# Phosphomevalonate kinase (Pmvk), Mus musculus

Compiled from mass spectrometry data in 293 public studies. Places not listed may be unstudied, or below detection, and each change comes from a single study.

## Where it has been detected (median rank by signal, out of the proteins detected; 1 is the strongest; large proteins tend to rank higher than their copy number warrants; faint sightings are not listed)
- γδT17 cells | no. 400 of 6100 (1 study)
- CGR8 cells | no. 530 of 6000 (1 study)
- T cells | no. 1100 of 7400 (1 study)
- pluripotent stem cells | no. 1100 of 7000 (1 study)
- pancreatic cancer organoids | no. 970 of 5100 (1 study)
- neural stem cells | no. 1200 of 6000 (2 studies, 970 to 1500)
- spinal cord stem cell cultures | no. 1100 of 4900 (1 study)
- BMA3.1A7 cells | no. 1400 of 5500 (1 study)
- pancreatic epithelial cells | no. 1500 of 5400 (1 study)
- mIMCD3 cells | no. 1500 of 5400 (1 study)
- retinal progenitor cells | no. 1400 of 4700 (1 study)
- NSC-34 cells | no. 1700 of 6300 (1 study)
- small intestine | no. 1800 of 6900 (1 study)
- spinal cord neural stem cells | no. 1600 of 5400 (1 study)
- intestinal crypts | no. 1500 of 4100 (1 study)
- colon (Mus musculus with Citrobacter rodentium) | no. 1600 of 4700 (1 study)
- J774A.1 cells | no. 1900 of 5900 (1 study)
- mast cells | no. 2000 of 6600 (1 study)
- lens fiber cells | no. 1200 of 2300 (1 study)
- cortical astrocytes | no. 2000 of 6500 (1 study)
- gastruloids | no. 1800 of 5000 (1 study)
- N9 microglia | no. 2000 of 6300 (1 study)
- small cell lung cancer cells | no. 2000 of 5700 (1 study)
- RAW264.7 cells (Mus musculus with Streptococcus suis) | no. 1400 of 2800 (1 study)
- intestinal organoids | no. 1900 of 5300 (2 studies, 1700 to 2100)
- paw skin | no. 2200 of 6900 (2 studies, 2100 to 2300)
- MutuDC cells | no. 2100 of 6400 (1 study)
- cytotoxic T cells | no. 2200 of 6600 (5 studies, 2000 to 2900)
- cortical cultures | no. 1800 of 4200 (1 study)
- pancreatic cancer cells | no. 2400 of 7100 (1 study)
- lymph node T cells | no. 2400 of 7000 (1 study)
- somites | no. 2500 of 7500 (1 study)
- posterior presomitic mesoderm | no. 2500 of 7400 (1 study)
- activated splenocytes | no. 2100 of 5000 (1 study)
- hippocampal neurons | no. 2500 of 7300 (2 studies, 1700 to 3300)
- lens | no. 1600 of 3100 (2 studies, 1600 to 1700)
- C2C12 myotubes | no. 1800 of 3600 (1 study)
- brown adipose tissue | no. 2300 of 6000 (5 studies, 1900 to 4200)
- hematopoietic progenitor cells | no. 2500 of 6600 (1 study)
- GT1-7 cells | no. 1900 of 3700 (1 study)
- neocortex | no. 2200 of 5100 (1 study)
- T-cell blasts | no. 2000 of 4100 (1 study)
- anterior presomitic mesoderm | no. 2700 of 7500 (1 study)
- embryonic stem cells | no. 2200 of 5100 (22 studies, middle half 1400 to 2600)
- CLU177 cells | no. 2000 of 4100 (1 study)
- Hoxb8-derived neutrophils | no. 2000 of 3900 (1 study)
- MH22a cells | no. 2600 of 6300 (1 study)
- saliva | no. 1700 of 2700 (1 study)
- CD8+ T cells | no. 2700 of 6800 (10 studies, middle half 2000 to 3000)
- forearm bone | no. 2600 of 6400 (1 study)
- C2C12 cells | no. 2600 of 6100 (2 studies, 2000 to 3100)
- cortical neurons (Mus musculus with West Nile virus) | no. 2300 of 4800 (1 study)
- E0771 cells | no. 2600 of 6000 (1 study)
- RAW264.7 cells | no. 2400 of 5300 (3 studies, 2100 to 2500)
- Th2 cells | no. 2800 of 7200 (2 studies, 2400 to 3300)
- primary neurons | no. 3200 of 9200 (1 study)
- mini-oocytes | no. 2600 of 6000 (1 study)
- liver | no. 2500 of 5300 (56 studies, middle half 1900 to 2800)
- embryonic fibroblasts | no. 2700 of 6400 (19 studies, middle half 2400 to 3400)
- subcutaneous white adipose tissue | no. 2900 of 6900 (2 studies, 2500 to 3200)
- femur | no. 2700 of 6200 (1 study)
- calvarial osteoblasts | no. 2400 of 4800 (1 study)
- mammary tumor cells | no. 1800 of 2700 (1 study)
- Hoxb8 progenitor cells | no. 2400 of 4800 (1 study)
- head | no. 2700 of 5800 (1 study)
- BV-2 cells | no. 2800 of 6200 (3 studies, 2100 to 3800)
- CD4+ T cells | no. 2900 of 6600 (4 studies, 2200 to 3000)
- activated B cells | no. 3100 of 7800 (2 studies, 3100 to 3200)
- embryonic cerebral cortex | no. 2800 of 6200 (2 studies)
- pelvis | no. 2800 of 6100 (1 study)
- cortical neurons | no. 2700 of 5800 (6 studies, 2300 to 3600)
- visceral adipose tissue | no. 3400 of 8700 (1 study)
- lung tumor | no. 2600 of 5000 (2 studies, 2500 to 2600)
- IMG microglial cells | no. 3200 of 7700 (2 studies, 3000 to 3400)
- adipose tissue | no. 2900 of 6500 (1 study)
- colon | no. 3400 of 8800 (3 studies, 2300 to 4100)
- cortical cultures (Mus musculus with Human alphaherpesvirus 1) | no. 2400 of 4100 (1 study)
- Ba/F3 cells | no. 2700 of 5300 (2 studies, 2700 to 2800)
- iKras PDAC cells | no. 2700 of 5100 (1 study)
- sciatic nerve | no. 3100 of 6800 (2 studies, 2900 to 3300)
- MEF cells | no. 2700 of 5100 (1 study)
- cardiac outflow tract | no. 3000 of 6200 (1 study)
- Pfa1 cells | no. 2500 of 4100 (1 study)
- Th17 cells | no. 3100 of 6000 (1 study)
- hepatocytes | no. 3300 of 7100 (2 studies, 3100 to 3600)
- epididymal white adipose tissue | no. 3100 of 6200 (3 studies, 1900 to 3200)
- subcutaneous adipose tissue | no. 3700 of 8700 (1 study)
- LM3 cells | no. 3000 of 5800 (1 study)
- bone marrow-derived macrophages | no. 3200 of 6400 (4 studies, 3100 to 3700)
- Neuro-2a cells | no. 3500 of 7200 (2 studies, 2800 to 4200)
- Hepa 1-6 cells | no. 3200 of 6100 (2 studies, 2200 to 4200)
- blastocyst | no. 2700 of 4400 (3 studies, 2300 to 3100)
- dorsal root ganglion | no. 3700 of 7900 (3 studies, 3400 to 3700)
- induced regulatory T cells | no. 2500 of 3800 (1 study)
- alveolar type 2 cells | no. 2500 of 3700 (1 study)
- immortalized macrophages | no. 2900 of 4900 (1 study)
- tenocytes | no. 3300 of 6200 (1 study)
- cultured hippocampal neurons | no. 2800 of 4400 (1 study)
- B16 cells | no. 3200 of 5600 (1 study)
- gonadal white adipocytes | no. 3700 of 7600 (1 study)
- stomach | no. 3900 of 8000 (2 studies)
- embryo | no. 3300 of 5700 (1 study)
- activated CD4+ T cells | no. 3000 of 4600 (2 studies, 2800 to 3100)
- spleen | no. 4000 of 8100 (5 studies, 2700 to 4700)
- pancreatic islets | no. 4100 of 8500 (2 studies, 3400 to 4800)
- NIH-3T3 cells | no. 3500 of 6200 (4 studies, 2500 to 3700)
- cultured microglia | no. 3800 of 7000 (1 study)
- retina | no. 3500 of 5900 (2 studies, 3000 to 3900)
- spinal cord macrophages | no. 4100 of 8400 (1 study)
- hypothalamus | no. 3600 of 6300 (3 studies, 2100 to 4600)
- B16-F10 cells | no. 3900 of 7400 (1 study)
- hippocampus | no. 3900 of 7300 (4 studies, 3700 to 4600)
- brain | no. 3900 of 7400 (8 studies, middle half 3000 to 4200)
- kidney | no. 4500 of 9400 (2 studies, 4500 to 4600)
- lung | no. 4200 of 7900 (7 studies, 3500 to 4600)
- blood progenitor cells | no. 4300 of 8300 (1 study)
- intestinal epithelial cells | no. 4100 of 7300 (1 study)
- thymus | no. 4300 of 7900 (2 studies, 4200 to 4400)
- MIN6 cells | no. 4400 of 8300 (1 study)
- thalamus | no. 4600 of 8800 (1 study)
- colon epithelial cells | no. 4000 of 6800 (3 studies, 3000 to 4800)
- glomerulus | no. 4300 of 7400 (2 studies, 2800 to 5800)
- kidney glomerulus | no. 4800 of 8800 (1 study)
- cancer-associated fibroblasts | no. 3900 of 5500 (1 study)
- lung fibroblasts | no. 4400 of 7100 (1 study)
- cerebellum | no. 4100 of 6000 (1 study)
- ileum | no. 4200 of 6100 (1 study)
- cerebral cortex | no. 4500 of 7000 (3 studies, 3800 to 4600)
- ovary | no. 4500 of 6900 (2 studies, 3900 to 5100)
- round spermatids | no. 4700 of 7000 (1 study)
- embryo head | no. 4900 of 7400 (1 study)
- intestine | no. 5000 of 7800 (2 studies, 4900 to 5100)
- spermatocytes | no. 4800 of 7000 (1 study)
- testis | no. 5600 of 9600 (2 studies, 5100 to 6200)
- ML-1 cells | no. 4800 of 7000 (1 study)
- fibroblasts | no. 5300 of 7900 (1 study)
- glomeruli | no. 6600 of 9700 (1 study)

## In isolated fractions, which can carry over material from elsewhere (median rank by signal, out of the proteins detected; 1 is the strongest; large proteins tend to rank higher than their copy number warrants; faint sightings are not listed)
- pluripotent stem cells, chromatin | no. 1500 of 5600 (1 study)
- bone marrow, cytoplasm | no. 2000 of 7300 (1 study)
- embryonic stem cells, chromatin | no. 2200 of 7900 (1 study)

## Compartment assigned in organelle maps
- cytosol | E14TG2a cells

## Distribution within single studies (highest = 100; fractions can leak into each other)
- BV-2 cells 100, cultured microglia 25, microglia 3
- liver 100, brain 47, kidney 35
- paw skin 100, sciatic nerve 56, dorsal root ganglion 53, dorsal spinal cord 14
- fractions of neural stem cells: cytosol 100, whole 55, nucleus 7

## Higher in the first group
- LPS + IL-4 stimulation vs naive — primary B cells from mouse lymph nodes, activated in culture — 12x (n=3)
- activated vs naive — primary B cells from mouse lymph nodes — 2.9x (n=3)
- LPS and IL-4 (24 h) vs naive — CD19+ B cells sorted from lymph nodes of adult C57BL/6 mice — 10x (n=3)
- TLR9 ligand added vs none, in wild-type B cells stimulated with anti-IgM and anti-CD40 — splenic CD23+ B cells from mice, purified and stimulated in vitro — 1.7x (n=4)
- TLR9 ligand added vs none, in Rock1 knockout B cells stimulated with anti-IgM and anti-CD40 — splenic CD23+ B cells from mice, purified and stimulated in vitro — 1.6x (n=4)
- anti-CD40 (40 h) vs naive — B cells purified from lymph nodes of adult C57BL/6 mice — 4.6x (n=3)
- anti-CD40 + IL-4 (40 h) vs naive — B cells purified from lymph nodes of adult C57BL/6 mice — 16x (n=3)
- anti-IgM (40 h) vs naive — B cells purified from lymph nodes of adult C57BL/6 mice — 12x (n=3)
- anti-IgM + anti-CD40 (40 h) vs naive — B cells purified from lymph nodes of adult C57BL/6 mice — 21x (n=3); this study has 2 more such comparisons
- methyl beta-cyclodextrin (24 h) vs vehicle — membrane fraction of bone marrow cells from INR leukemic mice cultured ex vivo — 1.6x (n=3)
- 24 h starvation vs untreated — cultured Kras-driven mouse cancer cells (PMXS vector control line) — 1.5x (n=3)
- CD3/CD28 stimulation for 48 h vs not stimulated, Foxk1 knockout — CD8+ T cells from wild-type mice — 14x (n=4)
- wild-type C. rodentium-attached cells (6 dpi) vs uninfected — EpCAM+ colonic epithelial cells sorted from distal colon of C57BL/6 mice — 1.7x (n=3)
- CRM12 C. rodentium-attached cells (6 dpi) vs uninfected — EpCAM+ colonic epithelial cells sorted from distal colon of C57BL/6 mice — 1.4x (n=3)
- Hpb infection (day 14) vs naive, in mast cell ST2 cKO mice — duodenum of adult MCPT5Cre x ST2f/f mast cell ST2 conditional knockout mice — 2.9x (n=4)
- day 3 vs day 0 of reprogramming, wild-type — mouse embryonic fibroblasts and early iPSC colonies during reprogramming with Yamanaka factors — 3x (n=3)
- day 3 vs day 0 of reprogramming, CYLD-deficient — mouse embryonic fibroblasts and early iPSC colonies during reprogramming with Yamanaka factors — 2.2x (n=3)
- 72 h of epiblast-like cell induction vs untreated — mouse embryonic stem cells (E14TG2a) differentiated towards epiblast-like cells — 2.1x (n=4)
- PD0325901 only (CHIR99021 withdrawn) for 3 days vs 2iL — mouse E14Tg2a embryonic stem cells — 1.6x (n=3)
- wild-type Citrobacter rodentium infection vs uninfected — intestinal epithelial cells isolated from the colon of mice — 1.6x (n=2)
- Apc/Smad4 intestinal cancer cachexia vs wild-type littermates, males — liver of C57BL/6N-background mice — 1.4x (n=2)
- SEKI melanoma xenograft cachexia vs tumour-free controls, males — liver of BALB/c nude mice — 1.7x (n=2)
- Coasy ASO vs control ASO, both on CDAHFD — liver of mice — 2.8x (n=6)
- 4 weeks vs 1 week of age — liver of C57BL/6J mice — 3.3x (n=10)
- Neisseria OMVs (50 µg/mL, 24 h) vs PBS — mouse macrophages in culture — 1.6x (n=3)
- cerulein-induced acute pancreatitis vs sham — pancreas of mice — 1.5x (n=6)
- treated vs untreated — proximal colon of mice — 1.5x (n=8)
- IFN-γ activation vs resting — phagosomes isolated from RAW264.7 mouse macrophages — quantified only in IFN-γ (n=3)
- fluvastatin pre-treatment vs none, both LPS + IL-4 in normal medium — splenic B cells from adult C57BL/6J mice — 1.9x (n=4)
- cholesterol-free vs normal medium, both LPS + IL-4 — splenic B cells from adult C57BL/6J mice — 1.5x (n=4)
- cold (5 °C) vs thermoneutral (30 °C), 3 weeks — subcutaneous white adipose tissue of male C57BL/6J mice — 2.3x (n=5)

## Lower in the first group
- rapamycin vs no rapamycin, both with anti-IgM + anti-CD40 + IL-4 — primary B cells from mouse lymph nodes, activated in culture — 2.1x (n=3)
- MYCi361 vs untreated, both activated — primary B cells from mouse lymph nodes — 2.2x (n=3)
- Compound 27 Elovl1 inhibitor (7 days) vs vehicle — membrane fraction of bone marrow cells from INR leukemic mice co-cultured with bone marrow endothelial cells — 3.6x (n=3)
- 4 weeks vs 1 week of age — brain of C57BL/6J mice — 3.1x (n=9)
- Emc3 knockout vs floxed control — brown adipose tissue of mice — 1.8x (n=3)
- sorafenib vs DMSO — C2C12 mouse myotubes — quantified only in DMSO control (n=3)
- DSS colitis day 80 vs healthy — decellularized extracellular matrix of colon from mice — 2.4x (n=5)
- lysolecithin lesion at 7 dpi vs no injection — corpus callosum of mice — quantified only in 0 dpi control (n=4)
- lysolecithin lesion at 14 dpi vs no injection — corpus callosum of mice — quantified only in 0 dpi control (n=5)
- Beng50 vs untreated, wild-type cells — cultured mouse cells with wild-type ZNG1 — 1.8x (n=4)
- Usp30 knockout vs wild type, IL-2 maintained — in vitro activated cytotoxic T lymphocytes from mouse, maintained in IL-2 — 2x (n=4)
- Usp30 knockout vs wild type, both restimulated with anti-CD3 for 4.5 h — in vitro activated cytotoxic T lymphocytes from mouse, maintained in IL-2 — 1.6x (n=4)
- Usp30 knockout vs wild type, both restimulated with anti-CD3 for 4.5 h plus cycloheximide — in vitro activated cytotoxic T lymphocytes from mouse, maintained in IL-2 — 1.7x (n=4)
- CYLD-deficient vs wild-type, day 3 of reprogramming — mouse embryonic fibroblasts and early iPSC colonies during reprogramming with Yamanaka factors — 2.4x (n=3)
- CYLD-deficient vs wild-type, day 4 of reprogramming — mouse embryonic fibroblasts and early iPSC colonies during reprogramming with Yamanaka factors — 2.2x (n=3)
- CLPP siRNA vs non-targeting control siRNA — mouse embryonic fibroblasts — 1.7x (n=4)
- Elp3 knockout vs control, both DMSO — mouse EPP2 pancreatic cancer cells with doxycycline-induced Cas9 — 1.9x (n=5)
- Ctu1 knockout vs control, both with 50 nM rapamycin — mouse EPP2 pancreatic cancer cells with doxycycline-induced Cas9 — 1.9x (n=5)
- Elp3 knockout vs control, both with 50 nM rapamycin — mouse EPP2 pancreatic cancer cells with doxycycline-induced Cas9 — 2.4x (n=5)
- 50 nM rapamycin (40 h) vs DMSO in Ctu1 knockout cells — mouse EPP2 pancreatic cancer cells with doxycycline-induced Cas9 — 1.7x (n=5)
- 50 nM rapamycin (40 h) vs DMSO in Elp3 knockout cells — mouse EPP2 pancreatic cancer cells with doxycycline-induced Cas9 — 1.6x (n=5)
- Foxn1 overexpression vs GFP control, both in normoxia — cultured mouse keratinocytes co-cultured with dermal fibroblasts — 1.5x
- CDAHFD vs regular chow — liver of mice — 2.2x (n=6)
- 2% cholesterol vs none, both Coasy ASO on CDAHFD — liver of mice — 3.6x (n=6)
- hepatocyte Tsc1 knockout vs wild type — livers of adult female mice after 24 h fasting — 1.3x (n=4)
- advanced NASH (fibrotic) vs normal — liver of mice — 1.9x (n=8)
- liver-specific Lonp1 knockout vs wild type — liver of mice — 1.6x (n=3)
- high-fat diet vs low-fat diet — liver of mice — 1.8x (n=5)
- high-fat diet vs normal chow diet — liver of mice — 1.9x (n=8)
- 32 °C vs 37 °C, both in 350 mOsm/l medium — quiescent primary lung fibroblasts from mice, grown to confluence in culture — 1.7x (n=2)
- tirapazamine-resistant subline (kept in 5 µM tirapazamine) vs parental line — mouse MH22a hepatoma cells — 1.7x (n=3)
- obese-mouse adipocyte EVs (ultracentrifugation) vs vehicle — SILAC heavy-labelled mouse MIN6 insulinoma cells — 1.5x (n=4)
- 4-hydroxytamoxifen-induced Wnk1 deletion vs ethanol — Wnk1 fl/- MLL-AF9 mouse leukaemia cells grown in culture — 1.4x (n=4)
- IFN-γ and LPS (24 h) vs untreated — mouse RAW264.7 macrophage cell line — 3.2x (n=3, technical repeats)
- zygotene vs leptotene spermatocytes — sorted male germ cells from mouse testis — 1.7x (n=3)
- pathogenic Th2 (TSLP + anti-GITR) vs classical Th2 polarisation, in HDAC1 knockout cells — in vitro polarised CD4+ T cells from spleen and lymph nodes of mice — 1.6x (n=4)

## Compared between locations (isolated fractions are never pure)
- brain capillary fraction vs whole brain lysate — Mus musculus — 2x lower (n=4)
- dorsal spinal cord vs dorsal root ganglia — Mus musculus — 3.7x lower (n=6)
- kidney vs brain — Mus musculus — 1.3x lower (n=2)
- kidney vs liver, ZT4 — Mus musculus nuclear extract — 7.7x lower (n=3)
- kidney vs liver, ZT7 — Mus musculus nuclear extract — 5.4x lower (n=3)
- kidney vs liver, ZT10 — Mus musculus nuclear extract — 6.8x lower (n=3)
- liver vs brain — Mus musculus — 2.1x higher (n=2)
- lung vs liver, ZT7 — Mus musculus nuclear extract — 3.5x lower (n=3)
- lung vs liver, ZT10 — Mus musculus nuclear extract — 11x lower (n=3)
- nucleus vs whole cell input — mouse neural stem cells — 7.3x lower (n=4)
- nucleus vs cytosol — mouse neural stem cells — 14x lower (n=4)
- exosomes vs parental cell lysate — Mus musculus T-cell blasts — 3.8x lower (n=3)
- TIS vs parental cell lysate — Mus musculus T-cell blasts — 4.5x lower (n=3)